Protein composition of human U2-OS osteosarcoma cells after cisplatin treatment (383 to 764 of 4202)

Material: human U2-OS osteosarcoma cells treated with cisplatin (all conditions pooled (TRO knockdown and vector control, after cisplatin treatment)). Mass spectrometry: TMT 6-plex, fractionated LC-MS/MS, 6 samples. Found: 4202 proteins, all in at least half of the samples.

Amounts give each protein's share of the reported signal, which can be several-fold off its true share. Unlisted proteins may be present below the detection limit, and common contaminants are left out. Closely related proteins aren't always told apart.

CAT (Catalase): 0.054%; LIMA1 (LIM domain and actin-binding protein 1): 0.054%; RPL26 (Large ribosomal subunit protein uL24): 0.054%; ALCAM (CD166 antigen): 0.053%; MTHFD1L (Monofunctional C1-tetrahydrofolate synthase, mitochondrial): 0.053%; ACAA2 (3-ketoacyl-CoA thiolase, mitochondrial): 0.053%; DEK (Protein DEK): 0.053%; H1-10 (Histone H1.10): 0.053%; PLIN2 (Perilipin-2): 0.053%; ERLIN1 (Erlin-1): 0.053%; RPL34 (Large ribosomal subunit protein eL34): 0.053%; PPP2R1A (Serine/threonine-protein phosphatase 2A 65 kDa regulatory subunit A alpha isoform): 0.053%; ETFB (Electron transfer flavoprotein subunit beta): 0.053%; AHCY (Adenosylhomocysteinase): 0.053%.
VAPA (Vesicle-associated membrane protein-associated protein A): 0.053%; NUP210 (Nuclear pore membrane glycoprotein 210): 0.053%; SCP2 (Sterol carrier protein 2): 0.053%; WDR36 (WD repeat-containing protein 36): 0.053%; STT3B (Dolichyl-diphosphooligosaccharide--protein glycosyltransferase subunit STT3B): 0.052%; ACIN1 (Apoptotic chromatin condensation inducer in the nucleus): 0.052%; HSD17B4 (Peroxisomal multifunctional enzyme type 2): 0.052%; NUP107 (Nuclear pore complex protein Nup107): 0.052%; NIPBL (Nipped-B-like protein): 0.052%; EIF4G2 (Eukaryotic translation initiation factor 4 gamma 2): 0.052%; CEMIP2 (Cell surface hyaluronidase CEMIP2): 0.052%; CSDE1 (Cold shock domain-containing protein E1): 0.052%; MCM2 (DNA replication licensing factor MCM2): 0.052%; PLOD2 (Procollagen-lysine,2-oxoglutarate 5-dioxygenase 2): 0.052%.
EEA1 (Early endosome antigen 1): 0.052%; G6PD (Glucose-6-phosphate 1-dehydrogenase): 0.052%; CALM1 (Calmodulin-1): 0.052%; EDIL3 (EGF-like repeat and discoidin I-like domain-containing protein 3): 0.052%; DBN1 (Drebrin): 0.051%; RPSA (Small ribosomal subunit protein uS2): 0.051%; NUP155 (Nuclear pore complex protein Nup155): 0.051%; PRPF40A (Pre-mRNA-processing factor 40 homolog A): 0.051%; BAG2 (BAG family molecular chaperone regulator 2): 0.051%; NOP58 (Nucleolar protein 58): 0.051%; PABPC4 (Polyadenylate-binding protein 4): 0.051%; STAU1 (Double-stranded RNA-binding protein Staufen homolog 1): 0.051%; BZW2 (eIF5-mimic protein 1): 0.051%; TOR1AIP1 (Torsin-1A-interacting protein 1): 0.051%.
DDX23 (Probable ATP-dependent RNA helicase DDX23): 0.051%; AP1G1 (AP-1 complex subunit gamma-1): 0.051%; PES1 (Pescadillo homolog): 0.051%; ATP5F1C (ATP synthase F(1) complex subunit gamma, mitochondrial): 0.051%; H2AC7 (Histone H2A type 1-D): 0.051%; FUS (RNA-binding protein FUS): 0.051%; SDHA (Succinate dehydrogenase [ubiquinone] flavoprotein subunit, mitochondrial): 0.051%; ATP5PD (ATP synthase peripheral stalk subunit d, mitochondrial): 0.051%; MOGS (Mannosyl-oligosaccharide glucosidase): 0.05%; SUCLA2 (Succinate--CoA ligase [ADP-forming] subunit beta, mitochondrial): 0.05%; NUP133 (Nuclear pore complex protein Nup133): 0.05%; OGDH (2-oxoglutarate dehydrogenase complex component E1): 0.05%; QARS1 (Glutamine--tRNA ligase): 0.05%; ABCE1 (ATP-binding cassette sub-family E member 1): 0.05%.
RPL28 (Large ribosomal subunit protein eL28): 0.05%; MSH6 (DNA mismatch repair protein Msh6): 0.05%; USO1 (General vesicular transport factor p115): 0.05%; MSH2 (DNA mismatch repair protein Msh2): 0.049%; SFN (14-3-3 protein sigma): 0.049%; CAND1 (Cullin-associated NEDD8-dissociated protein 1): 0.049%; BCAM (Basal cell adhesion molecule): 0.049%; TARS1 (Threonine--tRNA ligase 1, cytoplasmic): 0.049%; PUF60 (Poly(U)-binding-splicing factor PUF60): 0.049%; TKT (Transketolase): 0.049%; FLOT1 (Flotillin-1): 0.049%; MDH1 (Malate dehydrogenase, cytoplasmic): 0.049%; SRRT (Serrate RNA effector molecule homolog): 0.049%; UQCRFS1 (Cytochrome b-c1 complex subunit Rieske, mitochondrial): 0.049%.
IKBIP (Inhibitor of nuclear factor kappa-B kinase-interacting protein): 0.049%; CCT7 (T-complex protein 1 subunit eta): 0.048%; GLUD1 (Glutamate dehydrogenase 1, mitochondrial): 0.048%; DDX10 (Probable ATP-dependent RNA helicase DDX10): 0.048%; MYH10 (Myosin-10): 0.048%; IARS2 (Isoleucine--tRNA ligase, mitochondrial): 0.048%; FDFT1 (Squalene synthase): 0.048%; FXR1 (RNA-binding protein FXR1): 0.048%; UTP14A (U3 small nucleolar RNA-associated protein 14 homolog A): 0.048%; RAP2B (Ras-related protein Rap-2b): 0.048%; SEC63 (Translocation protein SEC63 homolog): 0.048%; EXTL3 (Exostosin-like 3): 0.048%; SRP68 (Signal recognition particle subunit SRP68): 0.047%; CORO1C (Coronin-1C): 0.047%.
ACAT1 (Acetyl-CoA acetyltransferase, mitochondrial): 0.047%; FDXR (NADPH:adrenodoxin oxidoreductase, mitochondrial): 0.047%; SRPRA (Signal recognition particle receptor subunit alpha): 0.047%; MRTO4 (mRNA turnover protein 4 homolog): 0.047%; RPL8 (Large ribosomal subunit protein uL2): 0.047%; ASPH (Aspartyl/asparaginyl beta-hydroxylase): 0.047%; HNRNPAB (Heterogeneous nuclear ribonucleoprotein A/B): 0.047%; TRIM28 (Transcription intermediary factor 1-beta): 0.047%; EIF2S1 (Eukaryotic translation initiation factor 2 subunit 1): 0.047%; DDX3X (ATP-dependent RNA helicase DDX3X): 0.046%; RUVBL1 (RuvB-like 1): 0.046%; AK2 (Adenylate kinase 2, mitochondrial): 0.046%; PUM3 (Pumilio homolog 3): 0.046%; RPS11 (Small ribosomal subunit protein uS17): 0.046%.
USP7 (Ubiquitin carboxyl-terminal hydrolase 7): 0.046%; ANXA7 (Annexin A7): 0.046%; ZC3H11A (Zinc finger CCCH domain-containing protein 11A): 0.046%; PCNA (Proliferating cell nuclear antigen): 0.046%; YES1 (Tyrosine-protein kinase Yes): 0.046%; EPB41L3 (Band 4.1-like protein 3): 0.046%; SRRM2 (Serine/arginine repetitive matrix protein 2): 0.046%; RNMT (mRNA cap guanine-N(7) methyltransferase): 0.046%; PAICS (Bifunctional phosphoribosylaminoimidazole carboxylase/phosphoribosylaminoimidazole succinocarboxamide synthetase): 0.046%; PDPR (Pyruvate dehydrogenase phosphatase regulatory subunit, mitochondrial): 0.046%; IDH3A (Isocitrate dehydrogenase [NAD] subunit alpha, mitochondrial): 0.046%; THBS1 (Thrombospondin-1): 0.046%; DDX39B (Spliceosome RNA helicase DDX39B): 0.046%; EIF4G1 (Eukaryotic translation initiation factor 4 gamma 1): 0.046%.
FLOT2 (Flotillin-2): 0.046%; TBL2 (Transducin beta-like protein 2): 0.046%; TBL3 (Transducin beta-like protein 3): 0.045%; ACOT1 (Acyl-coenzyme A thioesterase 1): 0.045%; YARS1 (Tyrosine--tRNA ligase, cytoplasmic): 0.045%; FSCN1 (Fascin): 0.045%; GALNT2 (Polypeptide N-acetylgalactosaminyltransferase 2): 0.045%; LARS1 (Leucine--tRNA ligase, cytoplasmic): 0.045%; CLPX (ATP-dependent clpX-like chaperone, mitochondrial): 0.045%; DNM1L (Dynamin-1-like protein): 0.045%; SDHB (Succinate dehydrogenase [ubiquinone] iron-sulfur subunit, mitochondrial): 0.045%; XRN2 (5'-3' exoribonuclease 2): 0.045%; SBDS (Ribosome maturation protein SBDS): 0.045%; STT3A (Dolichyl-diphosphooligosaccharide--protein glycosyltransferase subunit STT3A): 0.045%.
RPL10A (Large ribosomal subunit protein uL1): 0.045%; FKBP10 (Peptidyl-prolyl cis-trans isomerase FKBP10): 0.045%; NUP153 (Nuclear pore complex protein Nup153): 0.045%; ACTR3 (Actin-related protein 3): 0.045%; WDR3 (WD repeat-containing protein 3): 0.044%; PHGDH (D-3-phosphoglycerate dehydrogenase): 0.044%; RPL11 (Large ribosomal subunit protein uL5): 0.044%; CDC5L (Cell division cycle 5-like protein): 0.044%; CD9 (CD9 antigen): 0.044%; DDOST (Dolichyl-diphosphooligosaccharide--protein glycosyltransferase 48 kDa subunit): 0.044%; CPNE3 (Copine-3): 0.044%; NPEPPS (Puromycin-sensitive aminopeptidase): 0.044%; FUBP1 (Far upstream element-binding protein 1): 0.044%; SCRIB (Protein scribble homolog): 0.044%.
GNB2 (Guanine nucleotide-binding protein G(I)/G(S)/G(T) subunit beta-2): 0.044%; RPL18A (Large ribosomal subunit protein eL20): 0.044%; PSMD1 (26S proteasome non-ATPase regulatory subunit 1): 0.044%; ME2 (NAD-dependent malic enzyme, mitochondrial): 0.044%; RPL27 (Large ribosomal subunit protein eL27): 0.044%; EIF4A2 (Eukaryotic initiation factor 4A-II): 0.044%; DNAJB1 (DnaJ homolog subfamily B member 1): 0.044%; RBM14 (RNA-binding protein 14): 0.044%; SNRPD2 (Small nuclear ribonucleoprotein Sm D2): 0.044%; BRD4 (Bromodomain-containing protein 4): 0.044%; ATAD3A (ATPase family AAA domain-containing protein 3A): 0.044%; STAG1 (Cohesin subunit SA-1): 0.044%; RPL17 (Large ribosomal subunit protein uL22): 0.044%; RRP12 (RRP12-like protein): 0.044%.
CHD1 (Chromodomain-helicase-DNA-binding protein 1): 0.043%; PTBP1 (Polypyrimidine tract-binding protein 1): 0.043%; CAPRIN1 (Caprin-1): 0.043%; SCARB2 (Lysosome membrane protein 2): 0.043%; SERBP1 (SERPINE1 mRNA-binding protein 1): 0.043%; UQCRC1 (Cytochrome b-c1 complex subunit 1, mitochondrial): 0.043%; MRPS5 (Small ribosomal subunit protein uS5m): 0.043%; KARS1 (Lysine--tRNA ligase): 0.043%; GNAS (Guanine nucleotide-binding protein G(s) subunit alpha isoforms short): 0.043%; DLAT (Dihydrolipoyllysine-residue acetyltransferase component of pyruvate dehydrogenase complex, mitochondrial): 0.043%; ABCC4 (ATP-binding cassette sub-family C member 4): 0.043%; NDUFV1 (NADH dehydrogenase [ubiquinone] flavoprotein 1, mitochondrial): 0.043%; NCKAP1 (Nck-associated protein 1): 0.043%; DDX47 (Probable ATP-dependent RNA helicase DDX47): 0.043%.
ATP6V1A (V-type proton ATPase catalytic subunit A): 0.043%; BSG (Basigin): 0.043%; RBM12B (RNA-binding protein 12B): 0.043%; CLTA (Clathrin light chain A): 0.043%; PRDX5 (Peroxiredoxin-5, mitochondrial): 0.043%; ANXA5 (Annexin A5): 0.043%; ACSL3 (Fatty acid CoA ligase Acsl3): 0.043%; CNP (2',3'-cyclic-nucleotide 3'-phosphodiesterase): 0.043%; TCOF1 (Treacle protein): 0.043%; RPS6 (Small ribosomal subunit protein eS6): 0.042%; AIFM1 (Apoptosis-inducing factor 1, mitochondrial): 0.042%; EPHA2 (Ephrin type-A receptor 2): 0.042%; PSMC1 (26S proteasome regulatory subunit 4): 0.042%; EIF5B (Eukaryotic translation initiation factor 5B): 0.042%.
ERO1A (ERO1-like protein alpha): 0.042%; RPL36 (Large ribosomal subunit protein eL36): 0.042%; IGF2BP2 (Insulin-like growth factor 2 mRNA-binding protein 2): 0.042%; DCAF13 (DDB1- and CUL4-associated factor 13): 0.042%; MYL12B (Myosin regulatory light chain 12B): 0.042%; YWHAQ (14-3-3 protein theta): 0.042%; CLTB (Clathrin light chain B): 0.042%; MCM7 (DNA replication licensing factor MCM7): 0.042%; ATIC (Bifunctional purine biosynthesis protein ATIC): 0.042%; SOD2 (Superoxide dismutase [Mn], mitochondrial): 0.042%; CSTF3 (Cleavage stimulation factor subunit 3): 0.042%; NUP214 (Nuclear pore complex protein Nup214): 0.042%; CHCHD3 (MICOS complex subunit MIC19): 0.042%; SRSF9 (Serine/arginine-rich splicing factor 9): 0.042%.
HDAC1 (Histone deacetylase 1): 0.042%; PDHB (Pyruvate dehydrogenase E1 component subunit beta, mitochondrial): 0.042%; ILF2 (Interleukin enhancer-binding factor 2): 0.042%; RPL14 (Large ribosomal subunit protein eL14): 0.042%; PYGL (Glycogen phosphorylase, liver form): 0.042%; NIFK (MKI67 FHA domain-interacting nucleolar phosphoprotein): 0.041%; DDX54 (ATP-dependent RNA helicase DDX54): 0.041%; COX4I1 (Cytochrome c oxidase subunit 4 isoform 1, mitochondrial): 0.041%; UTP15 (U3 small nucleolar RNA-associated protein 15 homolog): 0.041%; HNRNPF (Heterogeneous nuclear ribonucleoprotein F): 0.041%; NCAPD2 (Condensin complex subunit 1): 0.041%; HSDL2 (Hydroxysteroid dehydrogenase-like protein 2): 0.041%; RPL31 (Large ribosomal subunit protein eL31): 0.041%; NUP188 (Nucleoporin NUP188): 0.041%.
POLR2A (DNA-directed RNA polymerase II subunit RPB1): 0.041%; TMEM43 (Transmembrane protein 43): 0.041%; HIBCH (3-hydroxyisobutyryl-CoA hydrolase, mitochondrial): 0.041%; VAT1 (Synaptic vesicle membrane protein VAT-1 homolog): 0.041%; U2AF2 (Splicing factor U2AF 65 kDa subunit): 0.041%; XPO1 (Exportin-1): 0.041%; ANXA11 (Annexin A11): 0.041%; NSDHL (Sterol-4-alpha-carboxylate 3-dehydrogenase, decarboxylating): 0.041%; NPC2 (NPC intracellular cholesterol transporter 2): 0.04%; CAV1 (Caveolin-1): 0.04%; DLST (Dihydrolipoyllysine-residue succinyltransferase component of 2-oxoglutarate dehydrogenase complex, mitochondrial): 0.04%; LBR (Delta(14)-sterol reductase LBR): 0.04%; RAB10 (Ras-related protein Rab-10): 0.04%; COL12A1 (Collagen alpha-1(XII) chain): 0.04%.
ACADM (Medium-chain specific acyl-CoA dehydrogenase, mitochondrial): 0.04%; PWP2 (Periodic tryptophan protein 2 homolog): 0.04%; PML (Protein PML): 0.04%; CRNKL1 (Crooked neck-like protein 1): 0.04%; DNMT1 (DNA (cytosine-5)-methyltransferase 1): 0.04%; SRSF4 (Serine/arginine-rich splicing factor 4): 0.04%; WDR75 (WD repeat-containing protein 75): 0.04%; ETFA (Electron transfer flavoprotein subunit alpha, mitochondrial): 0.04%; RHOA (Transforming protein RhoA): 0.04%; LRPAP1 (Alpha-2-macroglobulin receptor-associated protein): 0.04%; CD109 (CD109 antigen): 0.04%; TFAM (Transcription factor A, mitochondrial): 0.04%; DDX17 (Probable ATP-dependent RNA helicase DDX17): 0.04%; RFC1 (Replication factor C subunit 1): 0.04%.
CENPF (Centromere protein F): 0.04%; YWHAG (14-3-3 protein gamma): 0.04%; RSF1 (Remodeling and spacing factor 1): 0.04%; FUBP3 (Far upstream element-binding protein 3): 0.04%; OXCT1 (Succinyl-CoA:3-ketoacid coenzyme A transferase 1, mitochondrial): 0.04%; TCIRG1 (V-type proton ATPase 116 kDa subunit a 3): 0.04%; RPLP2 (Large ribosomal subunit protein P2): 0.039%; DBT (Lipoamide acyltransferase component of branched-chain alpha-keto acid dehydrogenase complex, mitochondrial): 0.039%; PLIN3 (Perilipin-3): 0.039%; LAP3 (Cytosol aminopeptidase): 0.039%; U2SURP (U2 snRNP-associated SURP motif-containing protein): 0.039%; EIF3CL (Eukaryotic translation initiation factor 3 subunit C-like protein): 0.039%; GSTP1 (Glutathione S-transferase P): 0.039%; SNW1 (SNW domain-containing protein 1): 0.039%.
RCC2 (Protein RCC2): 0.039%; NBAS (NBAS subunit of NRZ tethering complex): 0.039%; SFXN1 (Sideroflexin-1): 0.039%; PTPN1 (Tyrosine-protein phosphatase non-receptor type 1): 0.039%; SRP72 (Signal recognition particle subunit SRP72): 0.039%; CYFIP1 (Cytoplasmic FMR1-interacting protein 1): 0.039%; XAB2 (Pre-mRNA-splicing factor SYF1): 0.039%; SUGP2 (SURP and G-patch domain-containing protein 2): 0.039%; CCAR1 (Cell division cycle and apoptosis regulator protein 1): 0.039%; WBP11 (WW domain-binding protein 11): 0.039%; FBL (rRNA 2'-O-methyltransferase fibrillarin): 0.038%; SMU1 (WD40 repeat-containing protein SMU1): 0.038%; RPS24 (Small ribosomal subunit protein eS24): 0.038%; PTGFRN (Prostaglandin F2 receptor negative regulator): 0.038%.
ELAVL1 (ELAV-like protein 1): 0.038%; COPG1 (Coatomer subunit gamma-1): 0.038%; CDC42 (Cell division control protein 42 homolog): 0.038%; DCTN1 (Dynactin subunit 1): 0.038%; PCBP2 (Poly(rC)-binding protein 2): 0.038%; MYL6 (Myosin light polypeptide 6): 0.038%; BOP1 (Ribosome biogenesis protein BOP1): 0.038%; RAB13 (Ras-related protein Rab-13): 0.038%; TMEM214 (Transmembrane protein 214): 0.038%; PSPC1 (Paraspeckle component 1): 0.038%; RALA (Ras-related protein Ral-A): 0.038%; ITGA3 (Integrin alpha-3): 0.038%; ATP5PO (ATP synthase peripheral stalk subunit OSCP, mitochondrial): 0.038%; CEBPZ (CCAAT/enhancer-binding protein zeta): 0.038%.
SLC12A2 (Solute carrier family 12 member 2): 0.038%; BZW1 (eIF5-mimic protein 2): 0.037%; SLC27A4 (Long-chain fatty acid transport protein 4): 0.037%; MTA2 (Metastasis-associated protein MTA2): 0.037%; HMGCS1 (Hydroxymethylglutaryl-CoA synthase, cytoplasmic): 0.037%; RAC1 (Ras-related C3 botulinum toxin substrate 1): 0.037%; CAPN1 (Calpain-1 catalytic subunit): 0.037%; GBA1 (Lysosomal acid glucosylceramidase): 0.037%; GLS (Glutaminase kidney isoform, mitochondrial): 0.037%; MDN1 (Midasin): 0.037%; CTNNB1 (Catenin beta-1): 0.037%; TMOD3 (Tropomodulin-3): 0.037%; RPS10 (Small ribosomal subunit protein eS10): 0.037%; ARPC2 (Actin-related protein 2/3 complex subunit 2): 0.037%.
SRPRB (Signal recognition particle receptor subunit beta): 0.037%; LAMB1 (Laminin subunit beta-1): 0.037%; LAS1L (Ribosomal biogenesis protein LAS1L): 0.037%; ATP5PB (ATP synthase peripheral stalk subunit b, mitochondrial): 0.037%; BAIAP2L1 (BAR/IMD domain-containing adapter protein 2-like 1): 0.037%; HACD3 (Very-long-chain (3R)-3-hydroxyacyl-CoA dehydratase 3): 0.037%; COPB1 (Coatomer subunit beta): 0.037%; IK (Protein Red): 0.036%; SAMM50 (Sorting and assembly machinery component 50 homolog): 0.036%; YLPM1 (YLP motif-containing protein 1): 0.036%; PPID (Peptidyl-prolyl cis-trans isomerase D): 0.036%; PRKCA (Protein kinase C alpha type): 0.036%; DST (Dystonin): 0.036%; RAB2A (Ras-related protein Rab-2A): 0.036%.
STOML2 (Stomatin-like protein 2, mitochondrial): 0.036%; TTF2 (Transcription termination factor 2): 0.036%; APOL2 (Apolipoprotein L2): 0.036%; SNU13 (NHP2-like protein 1): 0.036%; SLC12A4 (Solute carrier family 12 member 4): 0.036%; TMSB4X (Thymosin beta-4): 0.036%; RPS18 (Small ribosomal subunit protein uS13): 0.036%; LIG3 (DNA ligase 3): 0.036%; ATP2B1 (Plasma membrane calcium-transporting ATPase 1): 0.036%; ALDH5A1 (Succinate-semialdehyde dehydrogenase, mitochondrial): 0.036%; SSB (Lupus La protein): 0.036%; TAF15 (TATA-binding protein-associated factor 2N): 0.036%; MRPL45 (Large ribosomal subunit protein mL45): 0.036%; MAGOHB (Protein mago nashi homolog 2): 0.036%.
RTRAF (RNA transcription, translation and transport factor protein): 0.036%; GARS1 (Glycine--tRNA ligase): 0.036%; TMPO (Lamina-associated polypeptide 2, isoform alpha): 0.036%; PRDX1 (Peroxiredoxin-1): 0.036%; FAF2 (FAS-associated factor 2): 0.036%; SART1 (U4/U6.U5 tri-snRNP-associated protein 1): 0.035%; PC (Pyruvate carboxylase, mitochondrial): 0.035%; SRSF7 (Serine/arginine-rich splicing factor 7): 0.035%; TXLNA (Alpha-taxilin): 0.035%; LCLAT1 (Lysocardiolipin acyltransferase 1): 0.035%; TPM4 (Tropomyosin alpha-4 chain): 0.035%; USP39 (Ubiquitin carboxyl-terminal hydrolase 39): 0.035%; CHAMP1 (Chromosome alignment-maintaining phosphoprotein 1): 0.035%; YME1L1 (ATP-dependent zinc metalloprotease YME1L1): 0.035%.
OAT (Ornithine aminotransferase, mitochondrial): 0.035%; PPP1CA (Serine/threonine-protein phosphatase PP1-alpha catalytic subunit): 0.035%; ABHD10 (Palmitoyl-protein thioesterase ABHD10, mitochondrial): 0.035%; MRPL37 (Large ribosomal subunit protein mL37): 0.035%; RPL35A (Large ribosomal subunit protein eL33): 0.035%; MPHOSPH10 (U3 small nucleolar ribonucleoprotein protein MPP10): 0.035%; POLR1E (DNA-directed RNA polymerase I subunit RPA49): 0.035%; HGS (Hepatocyte growth factor-regulated tyrosine kinase substrate): 0.035%; DHX8 (ATP-dependent RNA helicase DHX8): 0.035%; RBM39 (RNA-binding protein 39): 0.035%; PSMD13 (26S proteasome non-ATPase regulatory subunit 13): 0.035%; NAPG (Gamma-soluble NSF attachment protein): 0.035%; BCLAF1 (Bcl-2-associated transcription factor 1): 0.035%; SEC22B (Vesicle-trafficking protein SEC22b): 0.035%.
LMAN1 (Protein ERGIC-53): 0.035%; DNTTIP2 (Deoxynucleotidyltransferase terminal-interacting protein 2): 0.035%; RAB18 (Ras-related protein Rab-18): 0.035%; HNRNPA0 (Heterogeneous nuclear ribonucleoprotein A0): 0.035%; RPS7 (Small ribosomal subunit protein eS7): 0.035%; TJP2 (Tight junction protein 2): 0.035%; KAT7 (Histone acetyltransferase KAT7): 0.035%; PCK2 (Phosphoenolpyruvate carboxykinase [GTP], mitochondrial): 0.035%; RPL21 (Large ribosomal subunit protein eL21): 0.035%; PITRM1 (Presequence protease, mitochondrial): 0.034%; URB1 (Nucleolar pre-ribosomal-associated protein 1): 0.034%; ANKRD17 (Ankyrin repeat domain-containing protein 17): 0.034%; SSBP1 (Single-stranded DNA-binding protein, mitochondrial): 0.034%; RAB35 (Ras-related protein Rab-35): 0.034%.
UFL1 (E3 UFM1-protein ligase 1): 0.034%; PARK7 (Parkinson disease protein 7): 0.034%; PRDX2 (Peroxiredoxin-2): 0.034%; NCLN (BOS complex subunit NCLN): 0.034%; MCAM (Cell surface glycoprotein MUC18): 0.034%; SLC25A12 (Electrogenic aspartate/glutamate antiporter SLC25A12, mitochondrial): 0.034%; WDR33 (pre-mRNA 3' end processing protein WDR33): 0.034%; PSMC2 (26S proteasome regulatory subunit 7): 0.034%; IPO5 (Importin-5): 0.034%; LSG1 (Large subunit GTPase 1 homolog): 0.034%; GSPT1 (Eukaryotic peptide chain release factor GTP-binding subunit ERF3A): 0.034%; P4HA1 (Prolyl 4-hydroxylase subunit alpha-1): 0.034%; SRP54 (Signal recognition particle subunit SRP54): 0.034%; MRPL1 (Large ribosomal subunit protein uL1m): 0.034%.
NDUFA9 (NADH dehydrogenase [ubiquinone] 1 alpha subcomplex subunit 9, mitochondrial): 0.034%; H1-1 (Histone H1.1): 0.034%; NAP1L1 (Nucleosome assembly protein 1-like 1): 0.034%; ESF1 (ESF1 homolog): 0.034%.